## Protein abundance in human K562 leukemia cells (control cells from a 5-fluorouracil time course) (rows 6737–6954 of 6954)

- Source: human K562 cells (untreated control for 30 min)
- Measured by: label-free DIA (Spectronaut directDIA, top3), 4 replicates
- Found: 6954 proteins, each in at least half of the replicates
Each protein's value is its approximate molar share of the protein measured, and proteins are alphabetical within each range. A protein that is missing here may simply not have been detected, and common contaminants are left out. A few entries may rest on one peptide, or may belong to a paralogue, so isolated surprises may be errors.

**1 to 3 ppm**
BMI1 (Polycomb complex protein BMI-1); CEP350 (Centrosome-associated protein 350); FBXO5 (F-box only protein 5); FEM1B (Protein fem-1 homolog B); FERRY3 (Ferry endosomal RAB5 effector complex subunit 3); FYCO1 (FYVE and coiled-coil domain-containing protein 1); MAGEA6 (Melanoma-associated antigen 6); MFHAS1 (Malignant fibrous histiocytoma-amplified sequence 1); MIGA2 (Mitoguardin 2); NF2 (Merlin); PCED1B (PC-esterase domain-containing protein 1B).
PLEKHA5 (Pleckstrin homology domain-containing family A member 5); RASA2 (Ras GTPase-activating protein 2); SEMA3C (Semaphorin-3C); TWNK (Twinkle mtDNA helicase).

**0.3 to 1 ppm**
ACTN3 (Alpha-actinin-3); ACTR3B (Actin-related protein 3B); ADCY3 (Adenylate cyclase type 3); AKAP4 (A-kinase anchor protein 4); ANKRD19P (Putative ankyrin repeat domain-containing protein 19); ANKRD39 (Ankyrin repeat domain-containing protein 39); AREL1 (Apoptosis-resistant E3 ubiquitin protein ligase 1); ARF3 (ADP-ribosylation factor 3); ARHGEF6 (Rho guanine nucleotide exchange factor 6); ARID4A (AT-rich interactive domain-containing protein 4A); ARMC7 (Armadillo repeat-containing protein 7); ARV1 (Protein ARV1); ATP6V0D2 (V-type proton ATPase subunit d 2); ATRX (Transcriptional regulator ATRX); BCL2L2 (Bcl-2-like protein 2); BLTP2 (Bridge-like lipid transfer protein family member 2); BRIP1 (Fanconi anemia group J protein); C4BPA (C4b-binding protein alpha chain).
CASTOR1 (Cytosolic arginine sensor for mTORC1 subunit 1); CDC6 (Cell division control protein 6 homolog); CDK16/CDK17/CDK18 (Cyclin-dependent kinase 16); CENPT (Centromere protein T); CEP162 (Centrosomal protein of 162 kDa); CEP55 (Centrosomal protein of 55 kDa); CFI (Complement factor I); CLN3 (Battenin); CNNM1 (Metal transporter CNNM1); COPS9 (COP9 signalosome complex subunit 9); CUX2 (Homeobox protein cut-like 2); DBF4 (Protein DBF4 homolog A); DBH (Dopamine beta-hydroxylase); DCUN1D4 (DCN1-like protein 4); DDX11 (ATP-dependent DNA helicase DDX11); DENND4B (DENN domain-containing protein 4B); DGCR2 (Integral membrane protein DGCR2/IDD); DNAJC16 (DnaJ homolog subfamily C member 16).
DNTT (DNA nucleotidylexotransferase); DRC3 (Dynein regulatory complex subunit 3); DTX3L (E3 ubiquitin-protein ligase DTX3L); DUSP19 (Dual specificity protein phosphatase 19); DYRK1B (Dual specificity tyrosine-phosphorylation-regulated kinase 1B); ENDOU (Uridylate-specific endoribonuclease); EPC1 (Enhancer of polycomb homolog 1); ERMAP (Erythroid membrane-associated protein); FAAP100 (Fanconi anemia core complex-associated protein 100); FADS3 (Fatty acid desaturase 3); FAM174B (Membrane protein FAM174B); FAM210B (Protein FAM210B, mitochondrial); FBXO21 (F-box only protein 21); FGD3 (FYVE, RhoGEF and PH domain-containing protein 3); FHIP1B (FHF complex subunit HOOK-interacting protein 1B); FHIP2B (FHF complex subunit HOOK-interacting protein 2B); FRMD8 (FERM domain-containing protein 8); GDE1 (Glycerophosphodiester phosphodiesterase 1).
GDPGP1 (GDP-D-glucose phosphorylase 1); GIPC3 (PDZ domain-containing protein GIPC3); GOLGA1 (Golgin subfamily A member 1); GPR180 (Integral membrane protein GPR180); GYG2 (Glycogenin-2); HELZ2 (3'-5' exoribonuclease HELZ2); HGSNAT (Heparan-alpha-glucosaminide N-acetyltransferase); HIVEP1 (Zinc finger protein 40); HMGCR (3-hydroxy-3-methylglutaryl-coenzyme A reductase); HPS1 (BLOC-3 complex member HPS1); IFT46 (Intraflagellar transport protein 46 homolog); IFT56 (Intraflagellar transport protein 56); IMMP2L (Mitochondrial inner membrane protease subunit 2); ING3 (Inhibitor of growth protein 3); INO80B (INO80 complex subunit B); IQSEC2 (IQ motif and SEC7 domain-containing protein 2); ITGA9 (Integrin alpha-9); JADE3 (Protein Jade-3).
KAT6A (Histone acetyltransferase KAT6A); KBTBD4 (Kelch repeat and BTB domain-containing protein 4); KLF16 (Krueppel-like factor 16); KLF3 (Krueppel-like factor 3); KLHL15 (Kelch-like protein 15); KMT2C (Histone-lysine N-methyltransferase 2C); LCMT2 (tRNA wybutosine-synthesizing protein 4); LSM10 (U7 snRNA-associated Sm-like protein LSm10); LTO1 (Protein LTO1 homolog); MAGEA3 (Melanoma-associated antigen 3); MARCHF7 (E3 ubiquitin-protein ligase MARCHF7); MAZ (Myc-associated zinc finger protein); MBIP (MAP3K12-binding inhibitory protein 1); MKNK2 (MAP kinase-interacting serine/threonine-protein kinase 2); MMP24OS (Protein MMP24OS); MYH13 (Myosin-13); MYOF (Myoferlin); NACA4P (Putative nascent polypeptide-associated complex subunit alpha-like protein).
NDUFAF8 (NADH dehydrogenase [ubiquinone] 1 alpha subcomplex assembly factor 8); NEK1 (Serine/threonine-protein kinase Nek1); NLGN1 (Neuroligin-1); NOL12 (Nucleolar protein 12); NOS2 (Nitric oxide synthase, inducible); OR10P1 (Olfactory receptor 10P1); OR1Q1 (Olfactory receptor 1Q1); ORMDL3 (ORM1-like protein 3); OTUD3 (OTU domain-containing protein 3); OTX1 (Homeobox protein OTX1); PANK1 (Pantothenate kinase 1); PANX1 (Pannexin-1); PCGF3 (Polycomb group RING finger protein 3); PCGF6 (Polycomb group RING finger protein 6); PDSS1 (All trans-polyprenyl-diphosphate synthase PDSS1); PICK1 (PRKCA-binding protein); PJA2 (E3 ubiquitin-protein ligase Praja-2); PLEKHA1 (Pleckstrin homology domain-containing family A member 1).
PLXNA3 (Plexin-A3); PNKD (Probable thioesterase PNKD); PNMA3 (Paraneoplastic antigen Ma3); PPTC7 (Protein phosphatase PTC7 homolog); PRELID1 (PRELI domain-containing protein 1, mitochondrial); PRIMPOL (DNA-directed primase/polymerase protein); PRNP (Major prion protein); PTPRS (Receptor-type tyrosine-protein phosphatase S); PWWP2A (PWWP domain-containing protein 2A); R3HCC1 (R3H and coiled-coil domain-containing protein 1); RAD54L (DNA repair and recombination protein RAD54-like); RFWD3 (E3 ubiquitin-protein ligase RFWD3); RFXAP (Regulatory factor X-associated protein); RNF149 (E3 ubiquitin-protein ligase RNF149); RNF157 (E3 ubiquitin ligase RNF157); RNF168 (E3 ubiquitin-protein ligase RNF168); RPUSD4 (Pseudouridylate synthase RPUSD4, mitochondrial); RRAGD (Ras-related GTP-binding protein D).
RRN3 (RNA polymerase I-specific transcription initiation factor RRN3); RSRP1 (Arginine/serine-rich protein 1); RTEL1 (Regulator of telomere elongation helicase 1); RUFY2 (RUN and FYVE domain-containing protein 2); RYR1 (Ryanodine receptor 1); S100A9 (Protein S100-A9); SALL2 (Sal-like protein 2); SEC61A2 (Protein transport protein Sec61 subunit alpha isoform 2); SECISBP2L (Selenocysteine insertion sequence-binding protein 2-like); SERPINA10 (Protein Z-dependent protease inhibitor); SFR1 (Swi5-dependent recombination DNA repair protein 1 homolog); SGO2 (Shugoshin 2); SHC2 (SHC-transforming protein 2); SHROOM1 (Protein Shroom1); SIPA1L1 (Signal-induced proliferation-associated 1-like protein 1); SLC44A3 (Choline transporter-like protein 3); SMIM11 (Small integral membrane protein 11); SPATA33 (Spermatogenesis-associated protein 33).
STK17B (Serine/threonine-protein kinase 17B); STX2 (Syntaxin-2); SUSD1 (Sushi domain-containing protein 1); SVBP (Small vasohibin-binding protein); SYNE3 (Nesprin-3); SYNJ2 (Synaptojanin-2); TAF1 (Transcription initiation factor TFIID subunit 1); TANC2 (Protein TANC2); TCIRG1 (V-type proton ATPase 116 kDa subunit a 3); TCTN3 (Tectonic-3); TEAD4/TEAD2 (Transcriptional enhancer factor TEF-3); TFDP2 (Transcription factor Dp-2); TFPI (Tissue factor pathway inhibitor); TIMP2 (Metalloproteinase inhibitor 2); TMEM98 (Transmembrane protein 98); TMPPE (Transmembrane protein with metallophosphoesterase domain); TPGS1 (Tubulin polyglutamylase complex subunit 1); TRIM13 (E3 ubiquitin-protein ligase TRIM13).
TRIM44 (Tripartite motif-containing protein 44); TRPM7 (Transient receptor potential cation channel subfamily M member 7); TTLL3 (Tubulin monoglycylase TTLL3); TTYH3 (Protein tweety homolog 3); TUBD1 (Tubulin delta chain); UBASH3B (Ubiquitin-associated and SH3 domain-containing protein B); UBE2E3 (Ubiquitin-conjugating enzyme E2 E3); UBXN8 (UBX domain-containing protein 8); ULK3 (Serine/threonine-protein kinase ULK3); UNC13A (Protein unc-13 homolog A); USP33 (Ubiquitin carboxyl-terminal hydrolase 33); USP38 (Ubiquitin carboxyl-terminal hydrolase 38); VCAN (Versican core protein); XKR6 (XK-related protein 6); YY1AP1 (YY1-associated protein 1); ZBBX (Zinc finger B-box domain-containing protein 1); ZDBF2 (DBF4-type zinc finger-containing protein 2); ZEB1 (Zinc finger E-box-binding homeobox 1).
ZFAND5 (AN1-type zinc finger protein 5); ZHX1-C8orf76/C8orf76 (Zinc fingers and homeoboxes protein 1, isoform 2); ZMAT5 (Zinc finger matrin-type protein 5); ZNF117 (Zinc finger protein 117); ZNF22 (Zinc finger protein 22); ZNF316 (Zinc finger protein 316); ZNF623 (Zinc finger protein 623); ZNF629 (Zinc finger protein 629); ZNF679 (Zinc finger protein 679); ZNF770 (Zinc finger protein 770).

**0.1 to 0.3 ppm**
AMPH (Amphiphysin); ATP7B (Copper-transporting ATPase 2); BRF2 (Transcription factor IIIB 50 kDa subunit); CARD6 (Caspase recruitment domain-containing protein 6); CELSR2 (Cadherin EGF LAG seven-pass G-type receptor 2); CHST12 (Carbohydrate sulfotransferase 12); CTNNA2 (Catenin alpha-2); DCP1B (mRNA-decapping enzyme 1B); FMN1 (Formin-1); LRP1 (Prolow-density lipoprotein receptor-related protein 1); PSD (PH and SEC7 domain-containing protein 1); SDF2 (Stromal cell-derived factor 2).
TPK1 (Thiamine pyrophosphokinase 1).